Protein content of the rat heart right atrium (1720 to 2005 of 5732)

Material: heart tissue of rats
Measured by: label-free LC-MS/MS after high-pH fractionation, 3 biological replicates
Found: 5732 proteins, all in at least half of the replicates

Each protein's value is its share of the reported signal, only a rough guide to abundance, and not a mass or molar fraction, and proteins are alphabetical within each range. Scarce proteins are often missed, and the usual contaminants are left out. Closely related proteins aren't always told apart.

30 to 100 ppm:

| symbol | name |
| --- | --- |
| Aamdc | adipogenesis associated, Mth938 domain containing |
| Acbd3 | acyl-CoA binding domain containing 3 |
| Actl6a | actin-like 6A |
| Actr10 | actin-related protein 10 homolog (S. cerevisiae) |
| Ada | Adenosine deaminase |
| Adipoq | adiponectin, C1Q and collagen domain containing |
| Adrm1 | adhesion regulating molecule 1 |
| Afdn | myeloid/lymphoid or mixed-lineage leukemia (trithorax homolog, Drosophila) |
| Agfg1 | ArfGAP with FG repeats 1 |
| Agpat3 | 1-acylglycerol-3-phosphate O-acyltransferase 3 |
| Aifm2 | apoptosis-inducing factor, mitochondrion-associated 2 |
| Aimp2 | aminoacyl tRNA synthetase complex-interacting multifunctional protein 2 |
| Aip | aryl-hydrocarbon receptor-interacting protein |
| Akt1 | v-akt murine thymoma viral oncogene homolog 1 |
| Akt2 | v-akt murine thymoma viral oncogene homolog 2 |
| Alyref | Aly/REF export factor |
| Ampd3 | adenosine monophosphate deaminase 3 |
| Ankfy1 | ankyrin repeat and FYVE domain containing 1 |
| Ano10 | anoctamin 10 |
| Anp32e | Acidic leucine-rich nuclear phosphoprotein 32 family member E |
| Api5 | apoptosis inhibitor 5 |
| Apobec2 | apolipoprotein B mRNA editing enzyme, catalytic polypeptide-like 2 |
| Apoc1 | apolipoprotein C-I |
| App | amyloid beta (A4) precursor protein |
| Appl1 | adaptor protein, phosphotyrosine interaction, PH domain and leucine zipper containing 1 |
| Arap1 | ArfGAP with RhoGAP domain, ankyrin repeat and PH domain 1 |
| Arfgap2 | ADP-ribosylation factor GTPase-activating protein 2 |
| Asph | aspartate-beta-hydroxylase |
| Asrgl1 | asparaginase like 1 |
| Atp1b3 | Sodium/potassium-transporting ATPase subunit beta-3 |
| Atp6v0a1 | ATPase, H+ transporting, lysosomal V0 subunit A1 |
| Atp6v1d | ATPase, H+ transporting, lysosomal V1 subunit D |
| Azgp1 | alpha-2-glycoprotein 1, zinc-binding |
| Bche | butyrylcholinesterase |
| Bclaf1 | BCL2-associated transcription factor 1 |
| Btf3 | basic transcription factor 3 |
| Cars | cysteinyl-tRNA synthetase |
| Cav3 | Caveolin-3 |
| Cbr4 | 3-oxoacyl-[acyl-carrier-protein] reductase |
| Ccar2 | cell cycle and apoptosis regulator 2 |
| Ccdc25 | coiled-coil domain containing 25 |
| Ccdc47 | PAT complex subunit CCDC47 |
| Ccdc58 | coiled-coil domain containing 58 |
| Ccdc93 | Coiled-coil domain-containing protein 93 |
| Cd48 | Cd48 molecule |
| Cd9 | CD9 antigen |
| Cdc42bpb | Serine/threonine-protein kinase MRCK beta |
| Cdnf | Cerebral dopamine neurotrophic factor |
| Cdv3 | Protein CDV3 homolog |
| Ciapin1 | Anamorsin |
| Cisd2 | CDGSH iron sulfur domain 2 |
| Clasp1 | cytoplasmic linker associated protein 1 |
| Clasp2 | cytoplasmic linker associated protein 2 |
| Cmas | cytidine monophosphate N-acetylneuraminic acid synthetase |
| Cmc1 | COX assembly mitochondrial protein 1 |
| Cnn3 | calponin 3, acidic |
| Col1a1 | Collagen alpha-1(I) chain |
| Cops8 | COP9 signalosome subunit 8 |
| Copz1 | coatomer protein complex, subunit zeta 1 |
| Corin | corin, serine peptidase |
| Coro1b | coronin, actin-binding protein, 1B |
| Coro1c | coronin, actin binding protein 1C |
| Cpped1 | Serine/threonine-protein phosphatase CPPED1 |
| Crkl | Crk-like protein |
| Ctsh | Pro-cathepsin H |
| Cul2 | cullin 2 |
| Dab2 | Disabled homolog 2 |
| Dap3 | death associated protein 3 |
| Dazap1 | DAZ associated protein 1 |
| Dctn4 | Dynactin subunit 4 |
| Dhrs7c | Dehydrogenase/reductase SDR family member 7C |
| Dip2c | DIP2 disco-interacting protein 2 homolog C (Drosophila) |
| Dkk3 | dickkopf WNT signaling pathway inhibitor 3 |
| Dmac2l | ATP synthase subunit s, mitochondrial |
| Dnajb11 | DnaJ (Hsp40) homolog, subfamily B, member 11 |
| Dnajc13 | DnaJ (Hsp40) homolog, subfamily C, member 13 |
| Drg1 | developmentally regulated GTP binding protein 1 |
| Eif3f | eukaryotic translation initiation factor 3, subunit F |
| Eif6 | Eukaryotic translation initiation factor 6 |
| Enah | enabled homolog (Drosophila) |
| Eng | endoglin |
| ENSRNOG00000039562 | Guanine nucleotide-binding protein subunit gamma |
| ENSRNOG00000042170 | uncharacterized LOC102554700 |
| ENSRNOG00000050626 | ubiquitin-conjugating enzyme E2N |
| Epha4 | Eph receptor A4 |
| Eps15 | epidermal growth factor receptor pathway substrate 15 |
| Ergic1 | endoplasmic reticulum-golgi intermediate compartment (ERGIC) 1 |
| Erp29 | Endoplasmic reticulum resident protein 29 |
| Esyt2 | extended synaptotagmin-like protein 2 |
| Fam114a1 | family with sequence similarity 114, member A1 |
| Fam114a2 | family with sequence similarity 114, member A2 |
| Fgf1 | fibroblast growth factor 1 (acidic) |
| Filip1 | filamin A interacting protein 1 |
| Fkbp2 | FK506 binding protein 2 |
| Fsd2 | fibronectin type III and SPRY domain containing 2 |
| Gak | cyclin G associated kinase |
| Gclc | Glutamate--cysteine ligase catalytic subunit |
| Gnaq | guanine nucleotide binding protein (G protein), q polypeptide |
| Gng2 | guanine nucleotide binding protein (G protein), gamma 2 |
| Golga3 | golgin A3 |
| Gphn | gephyrin |
| Gpld1 | glycosylphosphatidylinositol specific phospholipase D1 |
| Grcc10 | protein C10-like |
| Gripap1 | GRIP1-associated protein 1 |
| Grsf1 | G-rich RNA sequence binding factor 1 |
| Gsr | glutathione reductase |
| Gtf2i | General transcription factor II-I |
| Gtf3c4 | general transcription factor IIIC, polypeptide 4 |
| Gtpbp1 | GTP-binding protein 1 |
| Hars2 | histidyl-tRNA synthetase 2, mitochondrial |
| Hccs | holocytochrome c synthase |
| Hcfc1 | host cell factor C1 |
| Hddc2 | HD domain containing 2 |
| Hdgf | hepatoma-derived growth factor |
| Hdhd2 | haloacid dehalogenase-like hydrolase domain containing 2 |
| Hip1r | huntingtin interacting protein 1 related |
| Hmbs | hydroxymethylbilane synthase |
| Hnrnpll | heterogeneous nuclear ribonucleoprotein L-like |
| Hnrnpul1 | heterogeneous nuclear ribonucleoprotein U-like 1 |
| Homer1 | Homer protein homolog 1 |
| Inpp1 | inositol polyphosphate-1-phosphatase |
| Iscu | iron-sulfur cluster assembly enzyme |
| Isoc2a | similar to isochorismatase domain containing 2 |
| Itga2b | integrin, alpha 2B |
| Itpr1 | inositol 1,4,5-trisphosphate receptor, type 1 |
| Kcnj3 | potassium inwardly-rectifying channel, subfamily J, member 3 |
| Kcnj5 | G protein-activated inward rectifier potassium channel 4 |
| Kpna1 | karyopherin alpha 1 |
| Kpna2 | karyopherin alpha 2 |
| Kpna3 | karyopherin alpha 3 |
| Lama5 | laminin, alpha 5 |
| Lamtor3 | late endosomal/lysosomal adaptor, MAPK and MTOR activator 3 |
| Lancl2 | LanC lantibiotic synthetase component C-like 2 (bacterial) |
| Lcp1 | lymphocyte cytosolic protein 1 |
| Lgals3 | Galectin-3 |
| Lgalsl | lectin, galactoside-binding-like |
| Lin7c | lin-7 homolog C (C. elegans) |
| Lipe | lipase, hormone sensitive |
| Lmo7 | LIM domain 7 |
| Lrpap1 | Alpha-2-macroglobulin receptor-associated protein |
| Lypla2 | Acyl-protein thioesterase 2 |
| Lzic | leucine zipper and CTNNBIP1 domain containing |
| Macroh2a1 | Core histone macro-H2A.1 |
| Map2k2 | mitogen activated protein kinase kinase 2 |
| Map2k4 | mitogen activated protein kinase kinase 4 |
| Map3k20 | sterile alpha motif and leucine zipper containing kinase AZK |
| Mcam | Cell surface glycoprotein MUC18 |
| Mesdc2 | mesoderm development candidate 2 |
| Mettl7a | methyltransferase like 7A |
| Mrc1 | mannose receptor, C type 1 |
| Mrpl1 | mitochondrial ribosomal protein L1 |
| Mrpl37 | Large ribosomal subunit protein mL37 |
| Mrps22 | mitochondrial ribosomal protein S22 |
| Mrps31 | Small ribosomal subunit protein mS31 |
| Mrps34 | mitochondrial ribosomal protein S34 |
| Mrps35 | mitochondrial ribosomal protein S35 |
| Mrps5 | mitochondrial ribosomal protein S5 |
| Mrps7 | Small ribosomal subunit protein uS7m |
| Mrps9 | mitochondrial ribosomal protein S9 |
| Msrb3 | methionine sulfoxide reductase B3 |
| Mtfp1 | mitochondrial fission process 1 |
| Mtor | mechanistic target of rapamycin (serine/threonine kinase) |
| Naa38 | LSM8 homolog, U6 small nuclear RNA associated |
| Naprt | nicotinate phosphoribosyltransferase domain containing 1 |
| Nars | asparaginyl-tRNA synthetase |
| Nbas | neuroblastoma amplified sequence |
| Ncam1 | neural cell adhesion molecule 1 |
| Ncln | nicalin |
| Nenf | Neudesin |
| Niban1 | Protein Niban 1 |
| Nppb | Natriuretic peptides B |
| Nqo2 | NAD(P)H dehydrogenase, quinone 2 |
| Nrn1l | enhancer of mRNA decapping 4 |
| Osbpl6 | oxysterol binding protein-like 6 |
| Palmd | palmdelphin |
| Pank4 | pantothenate kinase 4 |
| Pcm1 | pericentriolar material 1 |
| Pdap1 | 28 kDa heat- and acid-stable phosphoprotein |
| Pde3a | cGMP-inhibited 3',5'-cyclic phosphodiesterase 3A |
| Pea15 | phosphoprotein enriched in astrocytes 15 |
| Pfdn2 | Prefoldin subunit 2 |
| Pfdn5 | prefoldin subunit 5 |
| Pfdn6 | prefoldin subunit 6 |
| Phkg1 | Phosphorylase b kinase gamma catalytic chain, skeletal muscle/heart isoform |
| Pkia | protein kinase (cAMP-dependent, catalytic) inhibitor alpha |
| Plcg1 | phospholipase C, gamma 1 |
| Poglut3 | Protein O-glucosyltransferase 3 |
| Polb | polymerase (DNA directed), beta |
| Ppp1ca | Serine/threonine-protein phosphatase PP1-alpha catalytic subunit |
| Ppp1r2 | Protein phosphatase inhibitor 2 |
| Ppp2r5d | protein phosphatase 2, regulatory subunit B, delta |
| Prmt5 | protein arginine methyltransferase 5 |
| Psmd9 | proteasome (prosome, macropain) 26S subunit, non-ATPase, 9 |
| Ptpmt1 | protein tyrosine phosphatase, mitochondrial 1 |
| Puf60 | poly-U binding splicing factor 60 |
| Pxn | paxillin |
| Rab12 | RAB12, member RAS oncogene family |
| Rab3a | RAB3A, member RAS oncogene family |
| Rab3gap2 | RAB3 GTPase activating protein subunit 2 |
| Rab5c | RAB5C, member RAS oncogene family |
| Rabgap1 | RAB GTPase activating protein 1 |
| Rabgap1l | RAB GTPase activating protein 1-like |
| Rangap1 | RAN GTPase activating protein 1 |
| Rbp1 | Retinol-binding protein 1 |
| Rhog | ras homolog family member G |
| Rnf123 | ring finger protein 123 |
| Rnf181 | E3 ubiquitin-protein ligase RNF181 |
| Rp2 | retinitis pigmentosa 2 homolog (human) |
| Rpl36a | Large ribosomal subunit protein eL42 |
| Rrad | Ras-related associated with diabetes |
| RT1-A2 | RT1 class Ia, locus A2 |
| S100a11 | Protein S100-A11 |
| Sae1 | SUMO-activating enzyme subunit 1 |
| Safb | scaffold attachment factor B |
| Sart3 | squamous cell carcinoma antigen recognized by T-cells 3 |
| Scfd1 | Sec1 family domain-containing protein 1 |
| Scn7a | Sodium channel protein type 7 subunit alpha |
| Scrn2 | Secernin-2 |
| Sec16a | SEC16 homolog A (S. cerevisiae) |
| Sec24b | SEC24 family member B |
| Sgta | small glutamine-rich tetratricopeptide repeat (TPR)-containing, alpha |
| Sh3bgrl | SH3 domain binding glutamate-rich protein like |
| Sh3kbp1 | SH3 domain-containing kinase-binding protein 1 |
| Sirt2 | sirtuin 2 |
| Slc12a4 | Solute carrier family 12 member 4 |
| Slc25a42 | Mitochondrial coenzyme A transporter SLC25A42 |
| Slc27a1 | solute carrier family 27 (fatty acid transporter), member 1 |
| Smc3 | structural maintenance of chromosomes 3 |
| Smtn | smoothelin |
| Snrpg | small nuclear ribonucleoprotein G-like |
| Snx12 | sorting nexin 12 |
| Snx27 | sorting nexin family member 27 |
| Sphkap | SPHK1 interactor, AKAP domain containing |
| Sqrdl | sulfide quinone reductase-like (yeast) |
| Srp72 | signal recognition particle 72 kDa protein-like |
| Srpra | signal recognition particle receptor (docking protein) |
| Srrm2 | serine/arginine repetitive matrix 2 |
| Srsf2 | Serine/arginine-rich splicing factor 2 |
| Steap4 | Metalloreductase STEAP4 |
| Stt3a | STT3A, subunit of the oligosaccharyltransferase complex (catalytic) |
| Stxbp3 | syntaxin binding protein 3 |
| Sun2 | Sad1 and UNC84 domain containing 2 |
| Supv3l1 | suppressor of var1, 3-like 1 (S. cerevisiae) |
| Surf1 | uncharacterized LOC100912008 |
| Synj2bp | Synaptojanin-2-binding protein |
| Synm | synemin, intermediate filament protein |
| Tbcb | tubulin-folding cofactor B-like |
| Tbrg4 | transforming growth factor beta regulator 4 |
| Tcaim | T cell activation inhibitor, mitochondrial |
| Them6 | Protein THEM6 |
| Timm10 | Mitochondrial import inner membrane translocase subunit Tim10 |
| Timm8b | Mitochondrial import inner membrane translocase subunit Tim8 B |
| Tm9sf2 | Transmembrane 9 superfamily member 2 |
| Tmed7 | Transmembrane emp24 domain-containing protein 7 |
| Tmem109 | transmembrane protein 109 |
| Tmem126a | Transmembrane protein 126A |
| Tmem143 | transmembrane protein 143 |
| Tmem43 | transmembrane protein 43 |
| Tmx3 | thioredoxin-related transmembrane protein 3 |
| Tmx4 | thioredoxin-related transmembrane protein 4 |
| Tnxb | tenascin XB |
| Tom1l2 | target of myb1-like 2 (chicken) |
| Tomm22 | translocase of outer mitochondrial membrane 22 homolog (yeast) |
| Tor1aip1 | Torsin-1A-interacting protein 1 |
| Trabd | TraB domain containing |
| Trappc8 | trafficking protein particle complex 8 |
| Tsfm | Elongation factor Ts, mitochondrial |
| Tsg101 | tumor susceptibility 101 |
| Tsn | translin |
| Ttc37 | tetratricopeptide repeat domain 37 |
| Tubb1 | tubulin, beta 1 class VI |
| U2af2 | U2 small nuclear RNA auxiliary factor 2 |
| Uaca | uveal autoantigen with coiled-coil domains and ankyrin repeats |
| Uba3 | ubiquitin-like modifier activating enzyme 3 |
| Ube2k | ubiquitin-conjugating enzyme E2K |
| Ube2o | ubiquitin-conjugating enzyme E2O |
| Ube3a | ubiquitin protein ligase E3A |
| Ubl4a | ubiquitin-like 4A |
| Ufl1 | E3 UFM1-protein ligase 1 |
| Urod | uroporphyrinogen decarboxylase |
| Usp48 | ubiquitin carboxyl-terminal hydrolase 48-like |
| Vasp | vasodilator-stimulated phosphoprotein |
| Vps36 | vacuolar protein sorting 36 homolog (S. cerevisiae) |
| Vps4b | vacuolar protein sorting 4 homolog B (S. cerevisiae) |
| Vsnl1 | Visinin-like protein 1 |
| Xpo7 | exportin 7 |